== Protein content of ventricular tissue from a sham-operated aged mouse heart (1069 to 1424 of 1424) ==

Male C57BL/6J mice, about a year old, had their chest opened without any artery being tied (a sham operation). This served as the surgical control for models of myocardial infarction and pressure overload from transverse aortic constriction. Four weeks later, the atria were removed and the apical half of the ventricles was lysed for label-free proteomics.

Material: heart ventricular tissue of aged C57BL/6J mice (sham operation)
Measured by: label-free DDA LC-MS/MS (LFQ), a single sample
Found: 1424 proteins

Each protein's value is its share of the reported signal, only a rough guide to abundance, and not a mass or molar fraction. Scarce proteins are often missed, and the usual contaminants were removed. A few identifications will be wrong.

Pgp: 11 ppm
Scarb2: 11 ppm
Myh10: 11 ppm
Lman2: 11 ppm
Dync1li1: 11 ppm
Vps29: 11 ppm
Abcb10: 11 ppm
Ddx1: 11 ppm
Ipo5: 11 ppm
Ace: 11 ppm
Gpd2: 11 ppm
QNG1: 10 ppm
Asph: 10 ppm
Gps1: 10 ppm
Ptms: 10 ppm
Ap2a2: 10 ppm
Snta1: 10 ppm
Lama4: 10 ppm
Ddb1: 10 ppm
Lars2: 10 ppm
Adipoq: 10 ppm
Tmem38a: 10 ppm
Hnrnpc: 10 ppm
Arl8b/Arl8a: 10 ppm
Cap2: 9.9 ppm
Eif4a2: 9.9 ppm
Txnrd1: 9.8 ppm
Mgll: 9.8 ppm
Tpr: 9.8 ppm
Ighv1-82: 9.7 ppm
Ranbp1: 9.6 ppm
Skp1: 9.6 ppm
Glrx3: 9.6 ppm
Cdc37: 9.5 ppm
Myadm: 9.4 ppm
Pcmt1: 9.4 ppm
S100a13: 9.3 ppm
Hprt1: 9.3 ppm
Xdh: 9.2 ppm
Ganab: 9.2 ppm
Slc27a1: 9.2 ppm
Fkbp4: 9.2 ppm
Copb2: 9.2 ppm
Ciapin1: 9.2 ppm
Eif3a: 9.1 ppm
Eif4e: 9.1 ppm
Pdcd5: 9.1 ppm
Mtres1: 9.1 ppm
Prxl2a: 9.1 ppm
Nudt2: 9.1 ppm
Sec61b: 9 ppm
Ppp2r5a: 9 ppm
Cp: 9 ppm
Cops2: 8.9 ppm
Aimp2: 8.9 ppm
Rbbp4/Rbbp7: 8.9 ppm
Eml2: 8.9 ppm
Aldh7a1: 8.8 ppm
Arpc5l: 8.8 ppm
Cops5: 8.8 ppm
Arpc1b: 8.8 ppm
Pdcd6: 8.7 ppm
Mmab: 8.7 ppm
Ppp1r7: 8.7 ppm
Tbcb: 8.6 ppm
Khsrp: 8.6 ppm
Col1a2: 8.6 ppm
Nit1: 8.6 ppm
Nars1: 8.5 ppm
Nutf2: 8.5 ppm
Ptgis: 8.5 ppm
Mrpl12: 8.5 ppm
Tigar: 8.5 ppm
Supv3l1: 8.4 ppm
Arf4: 8.3 ppm
Gng12: 8.3 ppm
Aldh1a1: 8.3 ppm
Rdh14: 8.3 ppm
Pank4: 8.2 ppm
Svil: 8.2 ppm
Psmd4: 8.2 ppm
Tmem205: 8.1 ppm
Abhd14b: 8.1 ppm
Snd1: 8.1 ppm
Psmd14: 8 ppm
F13a1: 8 ppm
Hsd17b11: 8 ppm
Cisd2: 8 ppm
Stoml2: 8 ppm
Efhd2: 8 ppm
Arcn1: 7.9 ppm
Igkc: 7.9 ppm
Ykt6: 7.9 ppm
Cstb: 7.9 ppm
Dnajb4: 7.9 ppm
Vps26b: 7.9 ppm
Crk: 7.9 ppm
Rab10: 7.9 ppm
Cmpk1: 7.8 ppm
Ptcd3: 7.8 ppm
Macroh2a1: 7.7 ppm
Rpl5: 7.6 ppm
Mrpl46: 7.6 ppm
Dnajc19: 7.6 ppm
Cttn: 7.6 ppm
Sars1: 7.6 ppm
Myzap: 7.6 ppm
Txlnb: 7.6 ppm
Serpinf2: 7.6 ppm
Psme2: 7.6 ppm
Acsf3: 7.5 ppm
Yars1: 7.5 ppm
Snx3: 7.5 ppm
Timm23: 7.5 ppm
Irgm1: 7.5 ppm
Matr3: 7.5 ppm
Ctsz: 7.5 ppm
Trim54: 7.5 ppm
Sec61a1/Sec61a2: 7.4 ppm
Nap1l4: 7.4 ppm
Spryd4: 7.4 ppm
Gmfb/Gmfg: 7.4 ppm
Mrpl43: 7.3 ppm
Cox17: 7.3 ppm
Apoh: 7.2 ppm
Sptb: 7.2 ppm
Ahsa1: 7.2 ppm
Ddost: 7.2 ppm
Tmem33: 7.2 ppm
Xpnpep1: 7.1 ppm
Rhot1: 7.1 ppm
Ctnnd1: 7.1 ppm
Ppp2r2a/Ppp2r2d: 7.1 ppm
Yars2: 7 ppm
Wars1: 7 ppm
Prkag1/Prkag2: 7 ppm
Sh3bgrl: 7 ppm
Ighg1: 7 ppm
Msi2: 6.9 ppm
Ppp5c: 6.9 ppm
Clic5: 6.9 ppm
Cab39: 6.9 ppm
Nudc: 6.9 ppm
Actr1a/Actr1b: 6.9 ppm
Sgcb: 6.9 ppm
M6pr: 6.9 ppm
Ide: 6.9 ppm
Abcc9: 6.7 ppm
Picalm: 6.7 ppm
Bcs1l: 6.7 ppm
Dap3: 6.7 ppm
Ccdc141: 6.6 ppm
Dctn1: 6.6 ppm
Eif3j1/Eif3j2: 6.6 ppm
Abcd3: 6.6 ppm
Aspn: 6.5 ppm
Hyou1: 6.5 ppm
Hpcal1/Hpca: 6.5 ppm
Mrps30: 6.5 ppm
Lclat1: 6.4 ppm
Cald1: 6.4 ppm
Coa6: 6.4 ppm
Sri: 6.4 ppm
Tpp1: 6.4 ppm
Dhrs11: 6.4 ppm
Vtn: 6.4 ppm
Col1a1: 6.3 ppm
Nap1l1: 6.3 ppm
Hnrnpa1: 6.3 ppm
Rras2: 6.2 ppm
Cd34: 6.2 ppm
Hscb: 6.2 ppm
Pfkp: 6.2 ppm
Flot1: 6.2 ppm
Vat1: 6.2 ppm
Pafah1b2: 6.2 ppm
Ltbp4: 6.2 ppm
Bicd2: 6.1 ppm
Gfm2: 6.1 ppm
Hspa1a/Hspa1b: 6.1 ppm
Septin11: 6.1 ppm
Ddah2: 6 ppm
Uba3: 6 ppm
Vapa: 6 ppm
Oxsm: 6 ppm
Hspa4l: 6 ppm
Hdgf: 5.9 ppm
Sec31a: 5.9 ppm
Mterf2: 5.9 ppm
Strap: 5.9 ppm
Dmac2l: 5.8 ppm
Pfdn1: 5.8 ppm
Cpt1a: 5.8 ppm
Hmox2: 5.8 ppm
Pitrm1: 5.7 ppm
Gsk3a/Gsk3b: 5.7 ppm
G3bp1: 5.7 ppm
Sun2: 5.7 ppm
Mthfd1: 5.6 ppm
Capn1: 5.5 ppm
Cpq: 5.5 ppm
Iqgap1: 5.5 ppm
Xpo1: 5.5 ppm
Ghitm: 5.5 ppm
Apip: 5.4 ppm
Iba57: 5.4 ppm
Mipep: 5.4 ppm
Eif3g: 5.4 ppm
Mmaa: 5.4 ppm
Calu: 5.3 ppm
Lrrc59: 5.3 ppm
Myo18a: 5.3 ppm
Ap2m1: 5.3 ppm
Cyb5r1: 5.2 ppm
Cyrib: 5.2 ppm
Ruvbl2: 5.2 ppm
Rps29: 5.1 ppm
Arpc5: 5.1 ppm
Vars1: 5.1 ppm
Hsph1: 5.1 ppm
Galm: 5.1 ppm
Xirp2: 5.1 ppm
Copg1/Copg2: 5.1 ppm
Mtpn: 5.1 ppm
Cbx3: 5.1 ppm
Slc44a2: 5 ppm
Fam210a: 5 ppm
Dad1: 5 ppm
Nid2: 5 ppm
Ssb: 5 ppm
Tom1: 4.9 ppm
Cacybp: 4.9 ppm
Ppp1r3a: 4.9 ppm
Sarnp: 4.8 ppm
Nudt8: 4.8 ppm
Cds2: 4.7 ppm
Poldip2: 4.7 ppm
Hnrnpul2: 4.7 ppm
Atox1: 4.7 ppm
Ecpas: 4.6 ppm
Tardbp: 4.6 ppm
Capns1: 4.6 ppm
Gls: 4.6 ppm
Cnn3: 4.6 ppm
Tfrc: 4.6 ppm
Dnpep: 4.5 ppm
Mrpl16: 4.5 ppm
Mat2a: 4.5 ppm
Por: 4.5 ppm
Tmpo: 4.5 ppm
Ppt1: 4.4 ppm
Thy1: 4.4 ppm
Capza1: 4.4 ppm
Chchd6: 4.4 ppm
Col18a1: 4.4 ppm
Coro1c: 4.4 ppm
Mapre1: 4.3 ppm
Nadk2: 4.3 ppm
Ttc19: 4.2 ppm
Eif2s3x/Eif2s3y: 4.2 ppm
Lmcd1: 4.2 ppm
Gsr: 4.2 ppm
Rdh13: 4.2 ppm
Myl1: 4.1 ppm
Clic1: 4.1 ppm
Ppp1r14c: 4.1 ppm
Dtna: 4.1 ppm
Gpc1: 4 ppm
Cnpy2: 3.9 ppm
Cd47: 3.9 ppm
Mrpl14: 3.9 ppm
Septin9: 3.9 ppm
Cyfip1/Cyfip2: 3.9 ppm
Comtd1: 3.9 ppm
Pfkfb2: 3.9 ppm
Tars2: 3.9 ppm
Cavin3: 3.9 ppm
Gfer: 3.8 ppm
Adck1: 3.8 ppm
Tnxb: 3.7 ppm
Ppme1: 3.7 ppm
Thbs1: 3.7 ppm
Ngp: 3.7 ppm
Rnpep: 3.7 ppm
Nucb1: 3.6 ppm
Cdv3: 3.5 ppm
Cpne3/Cpne2/Cpne9/…: 3.5 ppm
Map3k20: 3.5 ppm
Lancl1: 3.4 ppm
Coro1b: 3.4 ppm
Aldh9a1: 3.4 ppm
Agrn: 3.3 ppm
Eml1: 3.3 ppm
Cotl1: 3.3 ppm
Uggt1: 3.3 ppm
Pabpc1: 3.3 ppm
Postn: 3.3 ppm
Ndufaf7: 3.3 ppm
Eif3i: 3.3 ppm
Ahnak2: 3.2 ppm
Cars2: 3.2 ppm
Copz1: 3.2 ppm
Dnajb6/Dnajb7: 3.2 ppm
Asah1: 3.1 ppm
Col6a6: 3.1 ppm
Trip10: 3.1 ppm
Fblim1: 3.1 ppm
Ass1: 3.1 ppm
Gm56451: 3.1 ppm
Eif3b: 3 ppm
Ap1b1: 3 ppm
Lcmt1: 3 ppm
Psmd5: 3 ppm
Rbp1: 3 ppm
Ybx1: 2.8 ppm
Snx5: 2.8 ppm
Mrpl58: 2.7 ppm
Pmm2: 2.7 ppm
Higd1a: 2.6 ppm
Emc2: 2.6 ppm
Snrpd2: 2.6 ppm
Sntb2: 2.5 ppm
Pepd: 2.5 ppm
Glg1: 2.5 ppm
Arpc3: 2.5 ppm
Psmd9: 2.4 ppm
Twf1: 2.4 ppm
Sgta: 2.4 ppm
Gmps: 2.4 ppm
Epb41: 2.4 ppm
Pycr3: 2.3 ppm
Utrn: 2.3 ppm
Farsb: 2.3 ppm
Arhgdib: 2.3 ppm
Entpd2: 2.3 ppm
Add1: 2.2 ppm
Lamtor5: 2.1 ppm
Tmem43: 2 ppm
Prkab2: 1.9 ppm
Fmo2: 1.9 ppm
Cobll1: 1.9 ppm
Ptbp1: 1.9 ppm
Serpind1: 1.9 ppm
Popdc1: 1.8 ppm
Naalad2: 1.7 ppm
Sfxn3: 1.6 ppm
Vcan: 1.6 ppm
Lars1: 1.6 ppm
Cst3: 1.5 ppm
Cmya5: 1.4 ppm
Rbm14: 1.3 ppm
Cygb: 1.3 ppm
Efemp1: 1.1 ppm
Cul3: 0.94 ppm
Rcn3: 0.6 ppm
Myo1f/Myo1e: 0.22 ppm